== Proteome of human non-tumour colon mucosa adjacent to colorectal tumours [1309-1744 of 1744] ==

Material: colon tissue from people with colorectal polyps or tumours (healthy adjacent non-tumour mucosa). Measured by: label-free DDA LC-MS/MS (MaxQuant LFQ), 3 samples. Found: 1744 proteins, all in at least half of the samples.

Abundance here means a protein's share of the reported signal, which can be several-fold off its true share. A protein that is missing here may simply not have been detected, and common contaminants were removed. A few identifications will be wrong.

- SRSF9 [Q13242]: 34 ppm
- GOLIM4 [O00461]: 34 ppm
- ACAT2 [Q9BWD1]: 34 ppm
- TAPBP [O15533]: 34 ppm
- PRKAR1A [P10644]: 33 ppm
- MRPS14 [O60783]: 33 ppm
- DAP3 [P51398]: 33 ppm
- PLS3 [P13797]: 33 ppm
- MATN2 [O00339]: 33 ppm
- NUDT5 [Q9UKK9]: 33 ppm
- TM9SF3 [Q9HD45]: 33 ppm
- SYNGR2 [O43760]: 33 ppm
- PML [P29590]: 33 ppm
- MCCC1 [Q96RQ3]: 33 ppm
- NPC2 [P61916]: 33 ppm, found in 2 of 3
- ERO1A [Q96HE7]: 32 ppm
- HDAC1/HDAC2 [Q13547]: 32 ppm
- SRP54 [P61011]: 32 ppm
- DCTPP1 [Q9H773]: 32 ppm
- SSR1 [P43307]: 32 ppm
- HEBP1 [Q9NRV9]: 32 ppm
- GALK1 [P51570]: 32 ppm
- AIMP2 [Q13155]: 32 ppm
- PRPF4 [O43172]: 32 ppm, found in 2 of 3
- COL12A1 [Q99715]: 31 ppm
- CASK [O14936]: 31 ppm
- VPS36 [Q86VN1]: 31 ppm
- ADSL [P30566]: 31 ppm
- HIBADH [P31937]: 31 ppm
- TYMP [P19971]: 31 ppm
- TNXB [P22105]: 31 ppm
- AK4 [P27144]: 31 ppm, found in 2 of 3
- ACTL6A [O96019]: 31 ppm
- FAM83H [Q6ZRV2]: 31 ppm, found in 2 of 3
- VILL [O15195]: 31 ppm
- EIF3F [O00303]: 30 ppm
- SNX6 [Q9UNH7]: 30 ppm
- TOMM22 [Q9NS69]: 30 ppm
- ACOT1/ACOT2 [Q86TX2]: 30 ppm
- KTN1 [Q86UP2]: 30 ppm
- TTC38 [Q5R3I4]: 30 ppm
- TKFC [Q3LXA3]: 30 ppm
- CES1 [P23141]: 30 ppm
- TIMM44 [O43615]: 29 ppm
- UAP1 [Q16222]: 29 ppm
- DNAJB1 [P25685]: 29 ppm
- VWA5A [O00534]: 29 ppm
- STAT3 [P40763]: 29 ppm
- SNTB2 [Q13425]: 29 ppm, found in 2 of 3
- IGHV4-59/IGHV4-61/IGHV4-34/… [P01825]: 29 ppm
- CD2AP [Q9Y5K6]: 29 ppm
- HDHD5 [Q9BXW7]: 29 ppm
- SPTA1 [P02549]: 29 ppm, found in 2 of 3
- METAP2 [P50579]: 29 ppm
- CYRIB [Q9NUQ9]: 29 ppm
- HACD3 [Q9P035]: 29 ppm
- FKBP11 [Q9NYL4]: 29 ppm
- NDUFB8 [O95169]: 29 ppm
- PCK1 [P35558]: 29 ppm
- CNP [P09543]: 28 ppm
- OXCT1 [P55809]: 28 ppm
- NOP58 [Q9Y2X3]: 28 ppm
- CASP1 [P29466]: 28 ppm
- VAPB [O95292]: 28 ppm
- GMFB/GMFG [P60983]: 28 ppm
- TUBB2B/TUBB2A [Q9BVA1]: 28 ppm
- GCA [P28676]: 28 ppm
- EIF3K [Q9UBQ5]: 28 ppm
- GET3 [O43681]: 28 ppm
- AP1S1 [P61966]: 28 ppm
- ABCF1 [Q8NE71]: 28 ppm
- AP2B1 [P63010]: 28 ppm
- AP1M2 [Q9Y6Q5]: 28 ppm
- DAG1 [Q14118]: 28 ppm
- TIMM50 [Q3ZCQ8]: 28 ppm
- CD163L1 [Q9NR16]: 28 ppm
- BZW1 [Q7L1Q6]: 28 ppm
- PRPF8 [Q6P2Q9]: 27 ppm
- NRAS [P01111]: 27 ppm
- PHGDH [O43175]: 27 ppm
- MTX1 [Q13505]: 27 ppm
- TTLL12 [Q14166]: 27 ppm
- MRPL4 [Q9BYD3]: 27 ppm
- NIT1 [Q86X76]: 27 ppm
- MESD [Q14696]: 27 ppm
- GIPC1 [O14908]: 27 ppm
- MARS1 [P56192]: 27 ppm
- PTGES2 [Q9H7Z7]: 27 ppm
- SDC4 [P31431]: 27 ppm
- ECHDC1 [Q9NTX5]: 27 ppm, found in 2 of 3
- PPM1A [P35813]: 27 ppm
- C4BPA [P04003]: 27 ppm
- HMGB3 [O15347]: 27 ppm
- ANK1 [P16157]: 26 ppm, found in 2 of 3
- PSME3 [P61289]: 26 ppm
- CRYL1 [Q9Y2S2]: 26 ppm
- RCC1 [P18754]: 26 ppm
- EPS8L3 [Q8TE67]: 26 ppm
- SSRP1 [Q08945]: 26 ppm
- CNBP [P62633]: 26 ppm
- HCCS [P53701]: 26 ppm
- NDUFS8 [O00217]: 26 ppm
- RAB8A [P61006]: 26 ppm
- SNAP23 [O00161]: 26 ppm, found in 2 of 3
- ITGA1 [P56199]: 26 ppm
- LBR [Q14739]: 26 ppm
- OSBP [P22059]: 26 ppm
- BOLA2 [Q9H3K6]: 26 ppm, found in 2 of 3
- MUC5B [Q9HC84]: 26 ppm
- CORO7 [P57737]: 26 ppm
- C1QB [P02746]: 25 ppm
- SH3GLB2 [Q9NR46]: 25 ppm
- PARP4 [Q9UKK3]: 25 ppm
- CAPN5 [O15484]: 25 ppm
- UCHL1 [P09936]: 25 ppm
- STAT1 [P42224]: 25 ppm
- F11R [Q9Y624]: 25 ppm
- GPS1 [Q13098]: 25 ppm
- USP5 [P45974]: 25 ppm
- S100A14 [Q9HCY8]: 25 ppm
- THBS1 [P07996]: 25 ppm
- FAM3C [Q92520]: 25 ppm
- ISOC1 [Q96CN7]: 25 ppm
- GPX3 [P22352]: 25 ppm
- ABCD3 [P28288]: 25 ppm
- TRMT10C [Q7L0Y3]: 25 ppm
- ITIH4 [Q14624]: 24 ppm
- NCKAP1 [Q9Y2A7]: 24 ppm
- LARS1 [Q9P2J5]: 24 ppm, found in 2 of 3
- DGLUCY [Q7Z3D6]: 24 ppm, found in 2 of 3
- MCU [Q8NE86]: 24 ppm
- PAK2/PAK1/PAK3 [Q13177]: 24 ppm, found in 2 of 3
- TSPAN8 [P19075]: 24 ppm
- IDH3G [P51553]: 24 ppm
- SERPING1 [P05155]: 24 ppm
- GOLPH3L [Q9H4A5]: 24 ppm
- COQ5 [Q5HYK3]: 24 ppm
- PURB [Q96QR8]: 24 ppm
- FBN2 [P35556]: 24 ppm
- PITPNB [P48739]: 24 ppm
- HAPLN1 [P10915]: 24 ppm, found in 2 of 3
- SDF4 [Q9BRK5]: 24 ppm
- PMM2 [O15305]: 23 ppm
- PTPN6 [P29350]: 23 ppm
- GPX4 [P36969]: 23 ppm
- HCLS1 [P14317]: 23 ppm
- MRPL23 [Q16540]: 23 ppm
- LSM6 [P62312]: 23 ppm
- LSM4 [Q9Y4Z0]: 23 ppm
- ARPC5L [Q9BPX5]: 23 ppm, found in 2 of 3
- AKR1B10 [O60218]: 23 ppm, found in 2 of 3
- ACSS1 [Q9NUB1]: 23 ppm
- MACROD1 [Q9BQ69]: 23 ppm
- NTPCR [Q9BSD7]: 23 ppm
- TAP1 [Q03518]: 23 ppm
- TOMM40 [O96008]: 23 ppm
- INF2 [Q27J81]: 23 ppm
- MXRA7 [P84157]: 23 ppm
- L1TD1 [Q5T7N2]: 23 ppm, found in 2 of 3
- GGCT [O75223]: 23 ppm
- ANXA13 [P27216]: 23 ppm
- FDXR [P22570]: 23 ppm
- RPA1 [P27694]: 23 ppm
- PABPC4 [Q13310]: 23 ppm
- PRPSAP2 [O60256]: 22 ppm, found in 2 of 3
- USP14 [P54578]: 22 ppm, found in 2 of 3
- ATP6V1H [Q9UI12]: 22 ppm
- CNN2 [Q99439]: 22 ppm
- HSDL2 [Q6YN16]: 22 ppm
- TPMT [P51580]: 22 ppm
- ACBD3 [Q9H3P7]: 22 ppm
- GNPNAT1 [Q96EK6]: 22 ppm
- GAL3ST2 [Q9H3Q3]: 22 ppm, found in 2 of 3
- EPB41L3 [Q9Y2J2]: 22 ppm
- SKP1 [P63208]: 22 ppm, found in 2 of 3
- CSNK1A1/CSNK1A1L [P48729]: 22 ppm
- TAP2 [Q03519]: 22 ppm
- MPC2 [O95563]: 22 ppm
- STT3B [Q8TCJ2]: 22 ppm
- SOD3 [P08294]: 22 ppm
- FN3K [Q9H479]: 22 ppm
- IRF2BP2/IRF2BPL [Q7Z5L9]: 22 ppm
- IMPA2 [O14732]: 22 ppm
- GSTT1 [P30711]: 22 ppm, found in 2 of 3
- RSL1D1 [O76021]: 22 ppm
- TOR1AIP1 [Q5JTV8]: 22 ppm
- CNPY2 [Q9Y2B0]: 22 ppm
- CCDC124 [Q96CT7]: 21 ppm
- CENPV [Q7Z7K6]: 21 ppm
- CC2D1A [Q6P1N0]: 21 ppm, found in 2 of 3
- KPNA6/KPNA1/KPNA5 [O60684]: 21 ppm
- DRG1 [Q9Y295]: 21 ppm
- PPT1 [P50897]: 21 ppm
- GIMAP1 [Q8WWP7]: 21 ppm
- MTAP [Q13126]: 21 ppm
- LEMD2 [Q8NC56]: 21 ppm
- CDV3 [Q9UKY7]: 21 ppm
- PHF5A [Q7RTV0]: 21 ppm
- STRAP [Q9Y3F4]: 21 ppm
- ATP6V1D [Q9Y5K8]: 21 ppm
- CLPP [Q16740]: 21 ppm
- NADK2 [Q4G0N4]: 21 ppm
- MYOF [Q9NZM1]: 21 ppm
- EEA1 [Q15075]: 21 ppm
- HEBP2 [Q9Y5Z4]: 21 ppm
- NT5C [Q8TCD5]: 21 ppm
- STK24/STK26 [Q9Y6E0]: 20 ppm
- SRRM2 [Q9UQ35]: 20 ppm
- TOM1 [O60784]: 20 ppm
- SLC1A5 [Q15758]: 20 ppm
- PLAA [Q9Y263]: 20 ppm
- GFM1 [Q96RP9]: 20 ppm
- NPTN [Q9Y639]: 20 ppm, found in 2 of 3
- CSNK2B [P67870]: 20 ppm
- SACM1L [Q9NTJ5]: 20 ppm
- SLC35A4 [L0R6Q1]: 20 ppm, found in 2 of 3
- RALB [P11234]: 19 ppm
- SRM [P19623]: 19 ppm
- PRMT5 [O14744]: 19 ppm
- G3BP1 [Q13283]: 19 ppm
- NXPE1 [Q8N323]: 19 ppm
- ACOT9 [Q9Y305]: 19 ppm
- PAFAH1B2 [P68402]: 19 ppm
- PFKM [P08237]: 19 ppm
- ACOT7 [O00154]: 19 ppm, found in 2 of 3
- TPR [P12270]: 19 ppm
- PRPF6 [O94906]: 19 ppm
- SLC2A1 [P11166]: 19 ppm, found in 2 of 3
- DDI2 [Q5TDH0]: 19 ppm
- TMEM119 [Q4V9L6]: 19 ppm
- AP2A2 [O94973]: 19 ppm, found in 2 of 3
- MRPS34 [P82930]: 19 ppm
- LNPK [Q9C0E8]: 19 ppm
- TPP2 [P29144]: 18 ppm
- PITHD1 [Q9GZP4]: 18 ppm, found in 2 of 3
- EIF3J [O75822]: 18 ppm, found in 2 of 3
- MRPL44 [Q9H9J2]: 18 ppm
- SYPL1 [Q16563]: 18 ppm
- ATAD3A/ATAD3B/ATAD3C [Q9NVI7]: 18 ppm
- PSMD1 [Q99460]: 18 ppm, found in 2 of 3
- PNKD [Q8N490]: 18 ppm
- RRAS2 [P62070]: 18 ppm
- UBA6 [A0AVT1]: 18 ppm
- SEC11A [P67812]: 18 ppm, found in 2 of 3
- TCEA1 [P23193]: 18 ppm
- MRPL2 [Q5T653]: 18 ppm
- SH3KBP1 [Q96B97]: 18 ppm
- DNAJB11 [Q9UBS4]: 18 ppm
- PDCD10 [Q9BUL8]: 18 ppm
- ARHGEF1 [Q92888]: 18 ppm, found in 2 of 3
- NIBAN1 [Q9BZQ8]: 18 ppm
- GCLC [P48506]: 18 ppm, found in 2 of 3
- AP3D1 [O14617]: 18 ppm
- LRP1 [Q07954]: 17 ppm
- CHID1 [Q9BWS9]: 17 ppm
- DIAPH1 [O60610]: 17 ppm
- MRPL37 [Q9BZE1]: 17 ppm
- HSPH1 [Q92598]: 17 ppm
- MRPS18B [Q9Y676]: 17 ppm
- KIF13B [Q9NQT8]: 17 ppm
- MRPS5 [P82675]: 17 ppm
- MRTO4 [Q9UKD2]: 17 ppm
- LUC7L3 [O95232]: 17 ppm
- MRPS30 [Q9NP92]: 17 ppm
- AIMP1 [Q12904]: 17 ppm, found in 2 of 3
- ATP6V0D1 [P61421]: 17 ppm, found in 2 of 3
- ST14 [Q9Y5Y6]: 16 ppm, found in 2 of 3
- NADSYN1 [Q6IA69]: 16 ppm
- AGMAT [Q9BSE5]: 16 ppm
- THUMPD1 [Q9NXG2]: 16 ppm
- RPA3 [P35244]: 16 ppm
- PEPD [P12955]: 16 ppm
- RBM47 [A0AV96]: 16 ppm, found in 2 of 3
- TBXAS1 [P24557]: 16 ppm
- OAT [P04181]: 16 ppm, found in 2 of 3
- GNA13 [Q14344]: 16 ppm
- STXBP3 [O00186]: 16 ppm
- NT5DC1 [Q5TFE4]: 16 ppm
- TRIR [Q9BQ61]: 16 ppm, found in 2 of 3
- NQO1 [P15559]: 16 ppm, found in 2 of 3
- HMOX1 [P09601]: 16 ppm
- BID [P55957]: 16 ppm, found in 2 of 3
- TOLLIP [Q9H0E2]: 16 ppm
- UFC1 [Q9Y3C8]: 16 ppm
- IGKV1-33/IGKV1D-33/IGKV1-17/… [P01594]: 16 ppm
- SEC23A [Q15436]: 16 ppm
- SUMF2 [Q8NBJ7]: 16 ppm
- PGAM5 [Q96HS1]: 16 ppm, found in 2 of 3
- PITPNA [Q00169]: 16 ppm
- DDX46 [Q7L014]: 15 ppm
- CPVL [Q9H3G5]: 15 ppm
- ABCE1 [P61221]: 15 ppm
- MRPL38 [Q96DV4]: 15 ppm
- STXBP2 [Q15833]: 15 ppm
- RDH13 [Q8NBN7]: 15 ppm
- NCLN [Q969V3]: 15 ppm, found in 2 of 3
- MYO1A [Q9UBC5]: 15 ppm
- YARS1 [P54577]: 15 ppm
- NUDT4 [Q9NZJ9]: 15 ppm, found in 2 of 3
- DTYMK [P23919]: 15 ppm
- NUCB2 [P80303]: 15 ppm
- CCS [O14618]: 15 ppm
- MOGS [Q13724]: 15 ppm
- ACSS2 [Q9NR19]: 15 ppm, found in 2 of 3
- TXNDC12 [O95881]: 15 ppm, found in 2 of 3
- STK39 [Q9UEW8]: 15 ppm
- ALDH5A1 [P51649]: 15 ppm
- SEC16A [O15027]: 15 ppm, found in 2 of 3
- PSMD14 [O00487]: 15 ppm, found in 2 of 3
- GLB1 [P16278]: 15 ppm
- CUL2 [Q13617]: 14 ppm
- SLC44A1 [Q8WWI5]: 14 ppm, found in 2 of 3
- TRA2B [P62995]: 14 ppm
- STX12 [Q86Y82]: 14 ppm
- PDCD5 [O14737]: 14 ppm
- PYCR1 [P32322]: 14 ppm
- TUBB6 [Q9BUF5]: 14 ppm
- LIPA [P38571]: 14 ppm
- ZC3H15 [Q8WU90]: 14 ppm
- HRG [P04196]: 14 ppm
- HPRT1 [P00492]: 14 ppm, found in 2 of 3
- OLFML1 [Q6UWY5]: 14 ppm, found in 2 of 3
- BACC1 [Q8IXM2]: 14 ppm
- SGTA [O43765]: 14 ppm
- IGFBP2 [P18065]: 13 ppm, found in 2 of 3
- CTBP2 [P56545]: 13 ppm
- SYNJ2BP [P57105]: 13 ppm
- ITGAV [P06756]: 13 ppm
- VWF [P04275]: 13 ppm
- AHSA1 [O95433]: 13 ppm
- PSMB5 [P28074]: 13 ppm, found in 2 of 3
- PROCR [Q9UNN8]: 13 ppm
- EPB42 [P16452]: 13 ppm, found in 2 of 3
- FERMT1 [Q9BQL6]: 12 ppm, found in 2 of 3
- PCYT1A [P49585]: 12 ppm, found in 2 of 3
- SYAP1 [Q96A49]: 12 ppm
- PSMC4 [P43686]: 12 ppm, found in 2 of 3
- PSMB10 [P40306]: 12 ppm
- PBDC1 [Q9BVG4]: 12 ppm
- CYGB [Q8WWM9]: 12 ppm, found in 2 of 3
- ABI1 [Q8IZP0]: 12 ppm
- CARS1 [P49589]: 12 ppm, found in 2 of 3
- ENDOD1 [O94919]: 12 ppm, found in 2 of 3
- DNAJC11 [Q9NVH1]: 12 ppm
- TSFM [P43897]: 12 ppm
- ACAD9 [Q9H845]: 12 ppm
- RANGAP1 [P46060]: 12 ppm, found in 2 of 3
- LZIC [Q8WZA0]: 12 ppm
- PTPRC [P08575]: 12 ppm, found in 2 of 3
- EEF1E1 [O43324]: 12 ppm
- FUT5/FUT6/FUT3 [Q11128]: 11 ppm
- FBLN2 [P98095]: 11 ppm
- RABL6 [Q3YEC7]: 11 ppm
- PSMB7 [Q99436]: 11 ppm
- RDH11 [Q8TC12]: 11 ppm, found in 2 of 3
- MRPL48 [Q96GC5]: 11 ppm, found in 2 of 3
- MAP7 [Q14244]: 11 ppm
- BLVRA [P53004]: 11 ppm
- TIMM10 [P62072]: 11 ppm
- BZW2 [Q9Y6E2]: 11 ppm, found in 2 of 3
- SMS [P52788]: 11 ppm
- ACY1 [Q03154]: 11 ppm
- ST6GALNAC6 [Q969X2]: 11 ppm, found in 2 of 3
- ITIH5 [Q86UX2]: 11 ppm
- ORM2 [P19652]: 11 ppm
- UCHL5 [Q9Y5K5]: 11 ppm, found in 2 of 3
- CUL3 [Q13618]: 11 ppm
- GSDMD [P57764]: 11 ppm
- MTA2/MTA1 [O94776]: 11 ppm
- SLC26A3 [P40879]: 11 ppm, found in 2 of 3
- CELF2 [O95319]: 11 ppm
- ADRM1 [Q16186]: 11 ppm, found in 2 of 3
- OTULINL [Q9NUU6]: 10 ppm, found in 2 of 3
- ATPAF2 [Q8N5M1]: 10 ppm
- TXNRD2 [Q9NNW7]: 10 ppm
- FHL2 [Q14192]: 10 ppm, found in 2 of 3
- PFDN6 [O15212]: 10 ppm, found in 2 of 3
- UBAP2L [Q14157]: 9.9 ppm, found in 2 of 3
- ESRP1 [Q6NXG1]: 9.8 ppm
- STAT6 [P42226]: 9.8 ppm
- PPP2R2A/PPP2R2D [P63151]: 9.7 ppm, found in 2 of 3
- MRPS23 [Q9Y3D9]: 9.6 ppm
- TUBA1C [Q9BQE3]: 9.6 ppm, found in 2 of 3
- BCKDHA [P12694]: 9.3 ppm
- PLSCR1 [O15162]: 9.2 ppm, found in 2 of 3
- MRPL13 [Q9BYD1]: 9.1 ppm
- MCM7 [P33993]: 9 ppm, found in 2 of 3
- TIMP1 [P01033]: 9 ppm
- SERPIND1 [P05546]: 8.9 ppm
- HSPBP1 [Q9NZL4]: 8.9 ppm, found in 2 of 3
- B3GALT5 [Q9Y2C3]: 8.7 ppm
- DECR2 [Q9NUI1]: 8.6 ppm, found in 2 of 3
- SEC24C [P53992]: 8.4 ppm
- SERPINB9 [P50453]: 8.4 ppm, found in 2 of 3
- MRPL50 [Q8N5N7]: 8.4 ppm, found in 2 of 3
- CASP7 [P55210]: 8.4 ppm, found in 2 of 3
- SRPK1 [Q96SB4]: 8.3 ppm, found in 2 of 3
- COPS6 [Q7L5N1]: 8.2 ppm
- PSMD7 [P51665]: 8.2 ppm, found in 2 of 3
- ABHD16A [O95870]: 8.1 ppm
- CGN [Q9P2M7]: 8 ppm, found in 2 of 3
- MAP1S [Q66K74]: 7.8 ppm, found in 2 of 3
- MRPL11 [Q9Y3B7]: 7.5 ppm, found in 2 of 3
- TRIOBP [Q9H2D6]: 7.4 ppm
- EPHB3/EPHA6/EPHB1/… [P54753]: 7.3 ppm
- LTF [P02788]: 7.3 ppm, found in 2 of 3
- GMPPA [Q96IJ6]: 7.1 ppm
- CCDC22 [O60826]: 6.8 ppm, found in 2 of 3
- HUWE1 [Q7Z6Z7]: 6.7 ppm
- TNKS1BP1 [Q9C0C2]: 6.6 ppm, found in 2 of 3
- DMBT1 [Q9UGM3]: 6.5 ppm, found in 2 of 3
- CPOX [P36551]: 6.5 ppm, found in 2 of 3
- XPO7 [Q9UIA9]: 6.4 ppm, found in 2 of 3
- ANKFY1 [Q9P2R3]: 6.3 ppm, found in 2 of 3
- DDX42 [Q86XP3]: 6.3 ppm, found in 2 of 3
- RAB23 [Q9ULC3]: 6.2 ppm
- LCN2 [P80188]: 6.1 ppm
- PEA15 [Q15121]: 6 ppm
- DHX30 [Q7L2E3]: 5.6 ppm, found in 2 of 3
- TRPM4 [Q8TD43]: 5.3 ppm, found in 2 of 3
- COQ8A [Q8NI60]: 5.2 ppm
- CAD [P27708]: 5.2 ppm
- AGPAT5 [Q9NUQ2]: 5.2 ppm, found in 2 of 3
- HDDC2 [Q7Z4H3]: 5 ppm
- GBP2/GBP1 [P32456]: 5 ppm, found in 2 of 3
- SATB2 [Q9UPW6]: 4.9 ppm, found in 2 of 3
- PYGL [P06737]: 4.8 ppm
- TOP2B [Q02880]: 4.2 ppm
- CDIPT [O14735]: 3.7 ppm, found in 2 of 3
- STAU1 [O95793]: 3.6 ppm, found in 2 of 3
- AGRN [O00468]: 3.1 ppm, found in 2 of 3
- PNPT1 [Q8TCS8]: 3.1 ppm, found in 2 of 3
- OLFM4 [Q6UX06]: 3 ppm
- CCAR1 [Q8IX12]: 2.7 ppm, found in 2 of 3
- COQ7 [Q99807]: 2.6 ppm, found in 2 of 3
- MYO1E [Q12965]: 0.82 ppm